# Leucine-rich repeat serine/threonine-protein kinase 2 (Lrrk2), Mus musculus

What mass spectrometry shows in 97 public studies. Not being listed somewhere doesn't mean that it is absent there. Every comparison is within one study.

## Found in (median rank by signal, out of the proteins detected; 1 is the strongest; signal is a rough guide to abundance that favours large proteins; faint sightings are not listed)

cortical GFP-negative cells — #700 of 3900 (2 studies, 700 to 710)
B cells — #1100 of 6800 (2 studies, 420 to 1800)
dentate gyrus — #1300 of 4700 (1 study)
ML-1 cells — #1700 of 7000 (1 study)
cortical astrocytes — #1700 of 6500 (1 study)
femur — #1700 of 6200 (1 study)
lung neutrophils — #1400 of 4000 (2 studies, 830 to 2000)
forearm bone — #1800 of 6400 (1 study)
activated B cells — #2000 of 7800 (2 studies, 1400 to 2600)
pelvis — #1800 of 6100 (1 study)
synovial fluid cells — #1400 of 3100 (1 study)
spleen B cells — #2000 of 5900 (2 studies, 1900 to 2000)
N9 microglia — #2100 of 6300 (1 study)
LLC cells — #1900 of 5500 (1 study)
calvaria — #1800 of 4600 (1 study)
bone marrow neutrophils — #1700 of 4000 (3 studies, 700 to 2000)
alveolar type 2 cells — #1700 of 3700 (1 study)
glomeruli — #2800 of 9700 (1 study)
striatum — #2600 of 8300 (2 studies, 1700 to 3600)
kidney tubules — #2500 of 6100 (2 studies, 2100 to 2900)
blood myeloid cells — #2600 of 6000 (1 study)
Hoxb8-derived neutrophils — #2100 of 3900 (1 study)
heart — #2600 of 5500 (3 studies, 1300 to 2600)
colon — #3100 of 8200 (2 studies, 2600 to 3600)
colon epithelial cells — #3100 of 7700 (1 study)
lung adenocarcinoma cells — #2800 of 5500 (1 study)
kidney — #2900 of 5800 (15 studies, middle half 2100 to 3400)
lung — #3100 of 6300 (13 studies, middle half 2000 to 3500)
skeletal muscle — #3200 of 6500 (3 studies, 490 to 5600)
brain endothelial cells — #3400 of 7200 (1 study)
retina — #3600 of 7300 (1 study)
muscle stem cells — #3500 of 6900 (1 study)
fibroblasts — #3900 of 7900 (1 study)
brain — #3900 of 7700 (6 studies, 3600 to 4300)
NSC-34 cells — #3600 of 6300 (1 study)
marginal zone B cells — #3200 of 4900 (1 study)
splenic marginal zone B cells — #3200 of 4900 (1 study)
embryonic fibroblasts — #3800 of 6900 (4 studies, 3500 to 4800)
MutuDC cells — #3700 of 6400 (1 study)
spleen — #4200 of 7800 (6 studies, 1200 to 5400)
lung tumor — #3600 of 5500 (1 study)
NIH-3T3 cells — #4000 of 6800 (2 studies, 3600 to 4500)
primary myoblasts — #3800 of 6000 (1 study)
Th2 cells — #4200 of 7200 (1 study)
B16 cells — #3800 of 5600 (1 study)
cerebral cortex — #4400 of 7600 (2 studies, 4300 to 4600)
C2C12 cells — #4300 of 7200 (1 study)
liver sinusoidal endothelial cells — #4200 of 6500 (1 study)
bone marrow — #4700 of 7600 (2 studies, 4100 to 5300)
kidney glomerulus — #5200 of 8800 (1 study)
IMG microglial cells — #5200 of 8300 (1 study)
bone marrow-derived macrophages — #5100 of 7800 (1 study)
spinal cord macrophages — #5300 of 8400 (1 study)
B16-F10 cells — #5100 of 7400 (1 study)
subcutaneous adipose tissue — #5600 of 8700 (1 study)
thoracic aorta — #5500 of 7900 (1 study)
visceral adipose tissue — #5900 of 8700 (1 study)

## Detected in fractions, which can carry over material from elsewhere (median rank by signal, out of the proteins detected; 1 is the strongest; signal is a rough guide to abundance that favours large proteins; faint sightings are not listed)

striatum, synaptic membranes — #840 of 3000 (1 study)
prefrontal cortex, synaptic membranes — #910 of 3100 (1 study)

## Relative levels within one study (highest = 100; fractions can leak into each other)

kidney 100, brain 40, liver 40

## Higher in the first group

MYCi361 vs untreated, both activated — primary B cells from mouse lymph nodes — 1.7× (n=3)
TLR9 ligand added vs none, in Rock1 knockout B cells stimulated with anti-IgM and anti-CD40 — splenic CD23+ B cells from mice, purified and stimulated in vitro — 1.4× (n=4)
DSS colitis day 10 vs healthy — decellularized extracellular matrix of colon from mice — 2.7× (n=5)
wild-type C. rodentium-attached cells (6 dpi) vs uninfected — EpCAM+ colonic epithelial cells sorted from distal colon of C57BL/6 mice — 1.6× (n=3)
CRM12 C. rodentium-attached cells (6 dpi) vs uninfected — EpCAM+ colonic epithelial cells sorted from distal colon of C57BL/6 mice — 1.6× (n=3)
50 nM rapamycin (40 h) vs DMSO in Elp3 knockout cells — mouse EPP2 pancreatic cancer cells with doxycycline-induced Cas9 — 1.6× (n=5)
day 4 neutrophils vs day 0 progenitors, control cells — neutrophils differentiated from mouse Hoxb8 cells for 4 days vs mouse Hoxb8 cell-derived progenitors, before differentiation — 16× (n=3)
wild-type Citrobacter rodentium infection vs uninfected — intestinal epithelial cells isolated from the colon of mice — 1.5× (n=2)
4 weeks vs 1 week of age — kidney of C57BL/6J mice — 1.6× (n=10)
cold (5 °C) vs thermoneutral (30 °C), 3 weeks — subcutaneous white adipose tissue of male C57BL/6J mice — 5.5× (n=5)

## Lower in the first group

LPS + IL-4 stimulation vs naive — primary B cells from mouse lymph nodes, activated in culture — 2.8× (n=3)
activated vs naive — primary B cells from mouse lymph nodes — 4.4× (n=3)
LPS and IL-4 (24 h) vs naive — CD19+ B cells sorted from lymph nodes of adult C57BL/6 mice — 2× (n=3)
anti-CD40 + IL-4 (40 h) vs naive — B cells purified from lymph nodes of adult C57BL/6 mice — 2.3× (n=3)
anti-IgM (40 h) vs naive — B cells purified from lymph nodes of adult C57BL/6 mice — 14× (n=3)
anti-IgM + anti-CD40 (40 h) vs naive — B cells purified from lymph nodes of adult C57BL/6 mice — 6.1× (n=3)
anti-IgM + anti-CD40 + IL-4 (40 h) vs naive — B cells purified from lymph nodes of adult C57BL/6 mice — 9.3× (n=3)
anti-IgM + IL-4 (40 h) vs naive — B cells purified from lymph nodes of adult C57BL/6 mice — 18× (n=3)
day 3 vs day 0 of reprogramming, wild-type — mouse embryonic fibroblasts and early iPSC colonies during reprogramming with Yamanaka factors — 2.5× (n=3)
CpG vs mock — MutuDC dendritic cell line from mouse — 5.1× (n=3)

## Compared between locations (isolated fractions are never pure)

cerebellum vs hippocampus, males — Mus musculus synaptic membranes — 1.7× lower (n=4)
kidney vs brain — Mus musculus — 2× higher (n=2)
kidney vs brain — Mus musculus — 2.4× higher (n=2)
kidney vs liver, ZT10 — Mus musculus nuclear extract — quantified only in Kidney ZT10 (n=3)
pDC vs cDC1 — Mus musculus — 9.4× lower (n=4)
pDC vs cDC2 — Mus musculus — 10× lower (n=4)

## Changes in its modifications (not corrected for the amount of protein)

S910 phosphorylation (Q5S006): TNF vs untreated, both unstimulated — mouse 3T3-L1 adipocytes differentiated in culture — 1.8× lower (n=4)
S910 phosphorylation (Q5S006): full-length Fgfr2 overexpression vs GFP — mouse NMuMG mammary epithelial cells stably expressing the indicated construct — 1.9× higher (n=4)
S910 phosphorylation (Q5S006): Fgfr2 lacking exon 18 overexpression vs GFP — mouse NMuMG mammary epithelial cells stably expressing the indicated construct — 5× higher (n=4)
S910 phosphorylation (Q5S006): Fgfr2 lacking exon 18 vs full-length Fgfr2 — mouse NMuMG mammary epithelial cells stably expressing the indicated construct — 2.7× higher (n=4)
S910 phosphorylation (Q5S006): Fgfr2 lacking exon 18 fused to Bicc1 vs full-length Fgfr2 fused to Bicc1 — mouse NMuMG mammary epithelial cells stably expressing the indicated construct — 2.8× higher (n=3)
S935 phosphorylation (Q5S006): dexamethasone vs untreated, both unstimulated — mouse 3T3-L1 adipocytes differentiated in culture — 2× lower (n=4)
S935 phosphorylation (Q5S006): human ULK1 re-expression vs vector control, both starved in HBSS — ULK1/ULK2 double knockout mouse embryonic fibroblasts — 2× lower (n=5)
S935 phosphorylation (Q5S006): BVD-523 vs no inhibitor, Erk1 R84S, day 3 — mouse NIH3T3 cell clones stably expressing human Erk1 — 2.1× lower (n=3)
S935 phosphorylation (Q5S006): Fgfr2 lacking exon 18 vs full-length Fgfr2 — mouse NMuMG mammary epithelial cells stably expressing the indicated construct — 2× higher (n=4)
S935 phosphorylation (Q5S006): Fgfr2 lacking exon 18 fused to Bicc1 vs full-length Fgfr2 fused to Bicc1 — mouse NMuMG mammary epithelial cells stably expressing the indicated construct — 2.7× higher (n=3)
S973 phosphorylation (Q5S006): 32 °C vs 37 °C, both in 350 mOsm/l medium — quiescent primary lung fibroblasts from mice, grown to confluence in culture — 1.8× lower (n=2)